Title: Actin gamma 2, smooth muscle (ACTG2), Equus caballus

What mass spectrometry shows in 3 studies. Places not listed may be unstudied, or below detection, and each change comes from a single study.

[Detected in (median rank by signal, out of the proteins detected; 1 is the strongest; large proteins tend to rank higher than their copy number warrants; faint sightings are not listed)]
myofibroblasts [rank 14 of 3200 (1 study)]
left atrium [rank 56 of 3100 (1 study)]
right atrium [rank 100 of 3000 (1 study)]
left ventricle [rank 160 of 2700 (1 study)]
common digital extensor tendon [rank 220 of 3800 (1 study)]
superficial digital flexor tendon [rank 270 of 4600 (1 study)]
deep digital flexor tendon [rank 260 of 3900 (1 study)]

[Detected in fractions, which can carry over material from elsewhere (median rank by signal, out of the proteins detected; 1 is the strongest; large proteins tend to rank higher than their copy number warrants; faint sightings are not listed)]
myofibroblasts, culture medium [rank 120 of 610 (1 study)]